Protein content of human HEK293 cells treated with DMSO vehicle for 24 hours (rows 1–274 of 7130)

Human embryonic kidney HEK293 cells were grown with DMSO, the solvent used for drug treatments, for 24 hours and then lysed whole for label-free data-independent proteomics. These cells serve as the untreated reference in a study of small-molecule degraders aimed at NUDT5, a NUDIX hydrolase that cleaves ADP-ribose and related nucleotide sugars.

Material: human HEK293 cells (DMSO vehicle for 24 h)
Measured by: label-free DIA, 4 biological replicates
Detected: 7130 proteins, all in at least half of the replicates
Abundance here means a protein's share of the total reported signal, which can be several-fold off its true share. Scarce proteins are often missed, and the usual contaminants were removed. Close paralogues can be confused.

| rank | gene name | name | abundance (ppm) |
| --- | --- | --- | --- |
| 1 | H2BC4/H2BC11/H2BC12/… | Histone H2B type 1-C/E/F/G/I | 56000 |
| 2 | H4C1 | Histone H4 | 35000 |
| 3 | ACTG1/ACTB | Actin, cytoplasmic 2 | 17000 |
| 4 | HSP90AA2P/HSP90AB1/HSP90AB2P/… | Heat shock protein HSP 90-alpha A2 | 12000 |
| 5 | TUBA1A/TUBA4A/TUBAL3/… | Tubulin alpha-1A chain | 8800 |
| 6 | HSPA8/HSPA2 | Heat shock cognate 71 kDa protein | 8300 |
| 7 | LDHB | L-lactate dehydrogenase B chain | 6600 |
| 8 | GAPDH | Glyceraldehyde-3-phosphate dehydrogenase | 6100 |
| 9 | H3-7/H3-4/H3-3A/… | Histone H3-7 | 6100 |
| 10 | NPM1 | Nucleophosmin | 5800 |
| 11 | CFL1/CFL2 | Cofilin-1 | 5600 |
| 12 | PFN1 | Profilin-1 | 5400 |
| 13 | YWHAE | 14-3-3 protein epsilon | 4900 |
| 14 | HSPA1A/HSPA1B | Heat shock 70 kDa protein 1A | 4800 |
| 15 | PRDX1 | Peroxiredoxin-1 | 4300 |
| 16 | ENO1 | Alpha-enolase | 4200 |
| 17 | EEF1A1P5/EEF1A1 | Putative elongation factor 1-alpha-like 3 | 4200 |
| 18 | HNRNPK | Heterogeneous nuclear ribonucleoprotein K | 4100 |
| 19 | RAN | GTP-binding nuclear protein Ran | 3900 |
| 20 | LDHA | L-lactate dehydrogenase A chain | 3900 |
| 21 | HSPD1 | 60 kDa heat shock protein, mitochondrial | 3800 |
| 22 | NME1 | Nucleoside diphosphate kinase A | 3700 |
| 23 | PKM | Pyruvate kinase PKM | 3500 |
| 24 | EEF2 | Elongation factor 2 | 3500 |
| 25 | HSPE1 | 10 kDa heat shock protein, mitochondrial | 3400 |
| 26 | TUBA3C/TUBA1A/TUBA1C/… | Tubulin alpha-3C chain | 3300 |
| 27 | TXN | Thioredoxin | 3200 |
| 28 | TPI1 | Triosephosphate isomerase | 3100 |
| 29 | EIF4A1 | Eukaryotic initiation factor 4A-I | 2900 |
| 30 | RPS27A | Ubiquitin-ribosomal protein eS31 fusion protein | 2700 |
| 31 | ALDOA | Fructose-bisphosphate aldolase A | 2700 |
| 32 | HSP90AA1 | Heat shock protein HSP 90-alpha | 2600 |
| 33 | PPIA | Peptidyl-prolyl cis-trans isomerase A | 2500 |
| 34 | RAB10 | Ras-related protein Rab-10 | 2500 |
| 35 | EIF5A/EIF5AL1/EIF5A2 | Eukaryotic translation initiation factor 5A-1 | 2400 |
| 36 | PRDX6 | Peroxiredoxin-6 | 2200 |
| 37 | HNRNPC | Heterogeneous nuclear ribonucleoproteins C1/C2 | 2100 |
| 38 | HSPA9 | Stress-70 protein, mitochondrial | 2000 |
| 39 | HNRNPA1 | Heterogeneous nuclear ribonucleoprotein A1 | 2000 |
| 40 | RANBP1 | Ran-specific GTPase-activating protein | 2000 |
| 41 | DDX5 | Probable ATP-dependent RNA helicase DDX5 | 1900 |
| 42 | MIF | Macrophage migration inhibitory factor | 1900 |
| 43 | HNRNPA2B1 | Heterogeneous nuclear ribonucleoproteins A2/B1 | 1900 |
| 44 | PARK7 | Parkinson disease protein 7 | 1900 |
| 45 | CKB | Creatine kinase B-type | 1900 |
| 46 | MDH2 | Malate dehydrogenase, mitochondrial | 1900 |
| 47 | RPS3 | Small ribosomal subunit protein uS3 | 1900 |
| 48 | RPL22 | Large ribosomal subunit protein eL22 | 1700 |
| 49 | HNRNPU | Heterogeneous nuclear ribonucleoprotein U | 1700 |
| 50 | SOD1 | Superoxide dismutase [Cu-Zn] | 1700 |
| 51 | YWHAZ | 14-3-3 protein zeta/delta | 1700 |
| 52 | RPS4Y2/RPS4X | Small ribosomal subunit protein eS4, Y isoform 2 | 1600 |
| 53 | PGAM1 | Phosphoglycerate mutase 1 | 1600 |
| 54 | RPS13 | Small ribosomal subunit protein uS15 | 1600 |
| 55 | EEF1B2 | Elongation factor 1-beta | 1500 |
| 56 | PTMA | Prothymosin alpha | 1500 |
| 57 | RPS25 | Small ribosomal subunit protein eS25 | 1500 |
| 58 | SET | Protein SET | 1500 |
| 59 | TMEM43 | Transmembrane protein 43 | 1500 |
| 60 | HNRNPH1 | Heterogeneous nuclear ribonucleoprotein H | 1400 |
| 61 | CANX | Calnexin | 1400 |
| 62 | RPL27A | Large ribosomal subunit protein uL15 | 1400 |
| 63 | CTNNA1/CTNNA2 | Catenin alpha-1 | 1400 |
| 64 | ATP5F1A | ATP synthase F(1) complex subunit alpha, mitochondrial | 1400 |
| 65 | ST13/ST13P5 | Hsc70-interacting protein | 1400 |
| 66 | UBA1 | Ubiquitin-like modifier-activating enzyme 1 | 1400 |
| 67 | CA2 | Carbonic anhydrase 2 | 1300 |
| 68 | PPIB | Peptidyl-prolyl cis-trans isomerase B | 1300 |
| 69 | PGK1 | Phosphoglycerate kinase 1 | 1300 |
| 70 | RACK1 | Small ribosomal subunit protein RACK1 | 1300 |
| 71 | NCL | Nucleolin | 1300 |
| 72 | HSP90B2P/HSP90B1 | Putative endoplasmin-like protein | 1300 |
| 73 | ARF3/ARF1 | ADP-ribosylation factor 3 | 1300 |
| 74 | RPL13 | Large ribosomal subunit protein eL13 | 1200 |
| 75 | GSTO1 | Glutathione S-transferase omega-1 | 1200 |
| 76 | SFPQ | Splicing factor, proline- and glutamine-rich | 1200 |
| 77 | PHGDH | D-3-phosphoglycerate dehydrogenase | 1200 |
| 78 | GLO1 | Lactoylglutathione lyase | 1200 |
| 79 | FKBP1A | Peptidyl-prolyl cis-trans isomerase FKBP1A | 1200 |
| 80 | PRDX3 | Thioredoxin-dependent peroxide reductase, mitochondrial | 1200 |
| 81 | AKR1B1 | Aldo-keto reductase family 1 member B1 | 1200 |
| 82 | YWHAQ | 14-3-3 protein theta | 1200 |
| 83 | MDH1 | Malate dehydrogenase, cytoplasmic | 1200 |
| 84 | PPA1 | Inorganic pyrophosphatase | 1200 |
| 85 | SDHB | Succinate dehydrogenase [ubiquinone] iron-sulfur subunit, mitochondrial | 1200 |
| 86 | HINT1 | Adenosine 5'-monophosphoramidase HINT1 | 1200 |
| 87 | EEF1G | Elongation factor 1-gamma | 1200 |
| 88 | ATP5F1B | ATP synthase F(1) complex subunit beta, mitochondrial | 1200 |
| 89 | COX4I1 | Cytochrome c oxidase subunit 4 isoform 1, mitochondrial | 1200 |
| 90 | HSPA4 | Heat shock 70 kDa protein 4 | 1200 |
| 91 | PEBP1 | Phosphatidylethanolamine-binding protein 1 | 1200 |
| 92 | CCT8 | T-complex protein 1 subunit theta | 1200 |
| 93 | PRDX2 | Peroxiredoxin-2 | 1100 |
| 94 | DDX39B/DDX39A | Spliceosome RNA helicase DDX39B | 1100 |
| 95 | STMN1 | Stathmin | 1100 |
| 96 | HNRNPM | Heterogeneous nuclear ribonucleoprotein M | 1100 |
| 97 | RPS2 | Small ribosomal subunit protein uS5 | 1100 |
| 98 | CCT3 | T-complex protein 1 subunit gamma | 1100 |
| 99 | PABPC1/PABPC1L | Polyadenylate-binding protein 1 | 1100 |
| 100 | HSPA5 | Endoplasmic reticulum chaperone BiP | 1100 |
| 101 | RPS15A | Small ribosomal subunit protein uS8 | 1100 |
| 102 | ANP32A | Acidic leucine-rich nuclear phosphoprotein 32 family member A | 1100 |
| 103 | TRAP1 | Heat shock protein 75 kDa, mitochondrial | 1100 |
| 104 | RAB15 | Ras-related protein Rab-15 | 1100 |
| 105 | C1QBP | Complement component 1 Q subcomponent-binding protein, mitochondrial | 1100 |
| 106 | PCBP1 | Poly(rC)-binding protein 1 | 1100 |
| 107 | MSN | Moesin | 1100 |
| 108 | AK2 | Adenylate kinase 2, mitochondrial | 1000 |
| 109 | H1-2 | Histone H1.2 | 1000 |
| 110 | RPL23 | Large ribosomal subunit protein uL14 | 1000 |
| 111 | TKT | Transketolase | 1000 |
| 112 | HNRNPD | Heterogeneous nuclear ribonucleoprotein D0 | 1000 |
| 113 | GSTP1 | Glutathione S-transferase P | 1000 |
| 114 | STIP1 | Stress-induced-phosphoprotein 1 | 1000 |
| 115 | PDIA3 | Protein disulfide-isomerase A3 | 1000 |
| 116 | PTGES3 | Prostaglandin E synthase 3 | 1000 |
| 117 | YBX1 | Y-box-binding protein 1 | 1000 |
| 118 | RPSA | Small ribosomal subunit protein uS2 | 1000 |
| 119 | PARP1 | Poly [ADP-ribose] polymerase 1 | 1000 |
| 120 | ATP5IF1 | ATPase inhibitor, mitochondrial | 1000 |
| 121 | UBE2N | Ubiquitin-conjugating enzyme E2 N | 990 |
| 122 | MARCKSL1 | MARCKS-related protein | 990 |
| 123 | RPL35 | Large ribosomal subunit protein uL29 | 980 |
| 124 | UBE2V1 | Ubiquitin-conjugating enzyme E2 variant 1 | 980 |
| 125 | AHCY | Adenosylhomocysteinase | 970 |
| 126 | SERBP1 | SERPINE1 mRNA-binding protein 1 | 960 |
| 127 | NONO | Non-POU domain-containing octamer-binding protein | 950 |
| 128 | ARHGDIA | Rho GDP-dissociation inhibitor 1 | 950 |
| 129 | CCT7 | T-complex protein 1 subunit eta | 930 |
| 130 | ARF4 | ADP-ribosylation factor 4 | 930 |
| 131 | POLE2 | DNA polymerase epsilon subunit 2 | 920 |
| 132 | TALDO1 | Transaldolase | 910 |
| 133 | KHSRP | Far upstream element-binding protein 2 | 910 |
| 134 | NACA | Nascent polypeptide-associated complex subunit alpha, muscle-specific form | 910 |
| 135 | YWHAG | 14-3-3 protein gamma | 910 |
| 136 | SRSF2 | Serine/arginine-rich splicing factor 2 | 900 |
| 137 | P4HB | Protein disulfide-isomerase | 900 |
| 138 | NASP | Nuclear autoantigenic sperm protein | 900 |
| 139 | CYCS | Cytochrome c | 890 |
| 140 | PTBP1 | Polypyrimidine tract-binding protein 1 | 890 |
| 141 | VDAC1 | Non-selective voltage-gated ion channel VDAC1 | 890 |
| 142 | PCNA | Proliferating cell nuclear antigen | 890 |
| 143 | GOT2 | Aspartate aminotransferase, mitochondrial | 880 |
| 144 | PA2G4 | Proliferation-associated protein 2G4 | 880 |
| 145 | CS | Citrate synthase, mitochondrial | 880 |
| 146 | MRTO4 | mRNA turnover protein 4 homolog | 880 |
| 147 | XRCC6 | X-ray repair cross-complementing protein 6 | 870 |
| 148 | YWHAB | 14-3-3 protein beta/alpha | 860 |
| 149 | PDIA6 | Protein disulfide-isomerase A6 | 860 |
| 150 | ATP1A1 | Sodium/potassium-transporting ATPase subunit alpha-1 | 850 |
| 151 | CSE1L | Exportin-2 | 850 |
| 152 | RPL38 | Large ribosomal subunit protein eL38 | 850 |
| 153 | ATIC | Bifunctional purine biosynthesis protein ATIC | 840 |
| 154 | HPRT1 | Hypoxanthine-guanine phosphoribosyltransferase | 840 |
| 155 | VDAC2 | Non-selective voltage-gated ion channel VDAC2 | 840 |
| 156 | PLS3 | Plastin-3 | 830 |
| 157 | FKBP4 | Peptidyl-prolyl cis-trans isomerase FKBP4 | 830 |
| 158 | U2AF1 | Splicing factor U2AF 35 kDa subunit | 830 |
| 159 | PCBP2 | Poly(rC)-binding protein 2 | 830 |
| 160 | SNRPD2 | Small nuclear ribonucleoprotein Sm D2 | 830 |
| 161 | RBBP7 | Histone-binding protein RBBP7 | 830 |
| 162 | RAP1B/RAP1A | Ras-related protein Rap-1b | 820 |
| 163 | CALR | Calreticulin | 820 |
| 164 | TBCA | Tubulin-specific chaperone A | 820 |
| 165 | SSB | Lupus La protein | 820 |
| 166 | RPS9 | Small ribosomal subunit protein uS4 | 820 |
| 167 | XRCC5 | X-ray repair cross-complementing protein 5 | 810 |
| 168 | KPNB1 | Importin subunit beta-1 | 800 |
| 169 | SRSF1 | Serine/arginine-rich splicing factor 1 | 800 |
| 170 | TUFM | Elongation factor Tu, mitochondrial | 770 |
| 171 | RPS7 | Small ribosomal subunit protein eS7 | 770 |
| 172 | ATP5MG | ATP synthase F(0) complex subunit g, mitochondrial | 770 |
| 173 | ESD | S-formylglutathione hydrolase | 770 |
| 174 | EWSR1 | RNA-binding protein EWS | 760 |
| 175 | GPI | Glucose-6-phosphate isomerase | 760 |
| 176 | RPS3A | Small ribosomal subunit protein eS1 | 760 |
| 177 | RPLP2 | Large ribosomal subunit protein P2 | 750 |
| 178 | SRM | Spermidine synthase | 750 |
| 179 | RPL31 | Large ribosomal subunit protein eL31 | 750 |
| 180 | ANXA5 | Annexin A5 | 750 |
| 181 | FUS | RNA-binding protein FUS | 750 |
| 182 | NTPCR | Cancer-related nucleoside-triphosphatase | 750 |
| 183 | TRIM28 | Transcription intermediary factor 1-beta | 740 |
| 184 | BSG | Basigin | 740 |
| 185 | GLOD4 | Glyoxalase domain-containing protein 4 | 740 |
| 186 | SNRPB/SNRPN | Small nuclear ribonucleoprotein-associated proteins B and B' | 720 |
| 187 | TTI1 | TELO2-interacting protein 1 homolog | 720 |
| 188 | MTHFD1 | C-1-tetrahydrofolate synthase, cytoplasmic | 710 |
| 189 | FABP5 | Fatty acid-binding protein 5 | 710 |
| 190 | RAB7A | Ras-related protein Rab-7a | 710 |
| 191 | RPS11 | Small ribosomal subunit protein uS17 | 700 |
| 192 | IGF2BP1 | Insulin-like growth factor 2 mRNA-binding protein 1 | 700 |
| 193 | RPL17 | Large ribosomal subunit protein uL22 | 700 |
| 194 | RPL7A | Large ribosomal subunit protein eL8 | 700 |
| 195 | FUBP1 | Far upstream element-binding protein 1 | 700 |
| 196 | ANP32B | Acidic leucine-rich nuclear phosphoprotein 32 family member B | 700 |
| 197 | LRRC59 | Leucine-rich repeat-containing protein 59 | 700 |
| 198 | TCP1 | T-complex protein 1 subunit alpha | 690 |
| 199 | TPM4 | Tropomyosin alpha-4 chain | 690 |
| 200 | HDAC1 | Histone deacetylase 1 | 690 |
| 201 | RPL26/RPL26L1 | Large ribosomal subunit protein uL24 | 690 |
| 202 | DDX21 | Nucleolar RNA helicase 2 | 680 |
| 203 | PPIF | Peptidyl-prolyl cis-trans isomerase F, mitochondrial | 680 |
| 204 | RUVBL1 | RuvB-like 1 | 680 |
| 205 | LMNB1 | Lamin-B1 | 680 |
| 206 | PSAT1 | Phosphoserine aminotransferase | 680 |
| 207 | RPS16 | Small ribosomal subunit protein uS9 | 670 |
| 208 | RPS18 | Small ribosomal subunit protein uS13 | 670 |
| 209 | APRT | Adenine phosphoribosyltransferase | 660 |
| 210 | HMGB3 | High mobility group protein B3 | 660 |
| 211 | ILF2 | Interleukin enhancer-binding factor 2 | 660 |
| 212 | CCT4 | T-complex protein 1 subunit delta | 660 |
| 213 | OAT | Ornithine aminotransferase, mitochondrial | 660 |
| 214 | GDI2 | Rab GDP dissociation inhibitor beta | 650 |
| 215 | RPL29 | Large ribosomal subunit protein eL29 | 650 |
| 216 | CLNS1A | Methylosome subunit pICln | 650 |
| 217 | CACYBP | Calcyclin-binding protein | 640 |
| 218 | NUDC | Nuclear migration protein nudC | 640 |
| 219 | RAC2/RAC3/RAC1 | Ras-related C3 botulinum toxin substrate 2 | 640 |
| 220 | SRSF7 | Serine/arginine-rich splicing factor 7 | 630 |
| 221 | PHB1 | Prohibitin 1 | 630 |
| 222 | KCTD12/KCTD16 | BTB/POZ domain-containing protein KCTD12 | 630 |
| 223 | SSBP1 | Single-stranded DNA-binding protein, mitochondrial | 630 |
| 224 | GART | Trifunctional purine biosynthetic protein adenosine-3 | 630 |
| 225 | EIF4G1 | Eukaryotic translation initiation factor 4 gamma 1 | 630 |
| 226 | CCT6A | T-complex protein 1 subunit zeta | 620 |
| 227 | DNAJC8 | DnaJ homolog subfamily C member 8 | 620 |
| 228 | RPS5 | Small ribosomal subunit protein uS7 | 620 |
| 229 | H2AZ2/H2AZ1 | Histone H2A.V | 620 |
| 230 | RPS8 | Small ribosomal subunit protein eS8 | 610 |
| 231 | KPNA2 | Importin subunit alpha-1 | 610 |
| 232 | EDF1 | Endothelial differentiation-related factor 1 | 610 |
| 233 | PKN3 | Serine/threonine-protein kinase N3 | 610 |
| 234 | GMPS | GMP synthase [glutamine-hydrolyzing] | 610 |
| 235 | FAU | Ubiquitin-like FUBI-ribosomal protein eS30 fusion protein | 610 |
| 236 | EIF3H | Eukaryotic translation initiation factor 3 subunit H | 610 |
| 237 | GANAB | Neutral alpha-glucosidase AB | 600 |
| 238 | HNRNPR | Heterogeneous nuclear ribonucleoprotein R | 600 |
| 239 | DDT/DDTL | D-dopachrome decarboxylase | 600 |
| 240 | U2AF2 | Splicing factor U2AF 65 kDa subunit | 600 |
| 241 | CDK1 | Cyclin-dependent kinase 1 | 600 |
| 242 | RPS12 | Small ribosomal subunit protein eS12 | 590 |
| 243 | MT-CO2 | Cytochrome c oxidase subunit 2 | 590 |
| 244 | SNRPD1 | Small nuclear ribonucleoprotein Sm D1 | 590 |
| 245 | CCT2 | T-complex protein 1 subunit beta | 590 |
| 246 | SRSF11 | Serine/arginine-rich splicing factor 11 | 590 |
| 247 | TAGLN2 | Transgelin-2 | 590 |
| 248 | RPL24 | Large ribosomal subunit protein eL24 | 590 |
| 249 | HNRNPA3 | Heterogeneous nuclear ribonucleoprotein A3 | 590 |
| 250 | PDLIM1 | PDZ and LIM domain protein 1 | 590 |
| 251 | CBR1 | Carbonyl reductase [NADPH] 1 | 590 |
| 252 | SNRPG/SNRPGP15 | Small nuclear ribonucleoprotein G | 590 |
| 253 | GLRX3 | Glutaredoxin-3 | 580 |
| 254 | SUB1 | Activated RNA polymerase II transcriptional coactivator p15 | 580 |
| 255 | TCAF1 | TRPM8 channel-associated factor 1 | 580 |
| 256 | MARCKS | Myristoylated alanine-rich C-kinase substrate | 570 |
| 257 | SHMT2 | Serine hydroxymethyltransferase, mitochondrial | 570 |
| 258 | YARS1 | Tyrosine--tRNA ligase, cytoplasmic | 570 |
| 259 | TPT1 | TPT1-like protein | 560 |
| 260 | PDIA4 | Protein disulfide-isomerase A4 | 560 |
| 261 | PGD | 6-phosphogluconate dehydrogenase, decarboxylating | 550 |
| 262 | SF3B3 | Splicing factor 3B subunit 3 | 550 |
| 263 | HM13 | Signal peptide peptidase | 550 |
| 264 | RPL11 | Large ribosomal subunit protein uL5 | 550 |
| 265 | PHB2 | Prohibitin-2 | 550 |
| 266 | FASN | Fatty acid synthase | 540 |
| 267 | CKMT1A | Creatine kinase U-type, mitochondrial | 540 |
| 268 | PAICS | Bifunctional phosphoribosylaminoimidazole carboxylase/phosphoribosylaminoimidazole succinocarboxamide synthetase | 540 |
| 269 | RPL27 | Large ribosomal subunit protein eL27 | 540 |
| 270 | DDOST | Dolichyl-diphosphooligosaccharide--protein glycosyltransferase 48 kDa subunit | 540 |
| 271 | ACLY | ATP-citrate synthase | 540 |
| 272 | EIF4H | Eukaryotic translation initiation factor 4H | 540 |
| 273 | G3BP1 | Ras GTPase-activating protein-binding protein 1 | 540 |
| 274 | CDC37 | Hsp90 co-chaperone Cdc37 | 540 |

Histones, translation elongation factors, cytoplasmic actin, tubulin, chaperones such as HSP90 and HSC70, and glycolytic enzymes lead the list, as expected for a proliferating cultured cell line. The high ranks of the tissue-specific EEF1A2 and cardiac actin most likely reflect peptides shared with the ubiquitous EEF1A1 and cytoplasmic actins, not genuine expression of the specialised forms.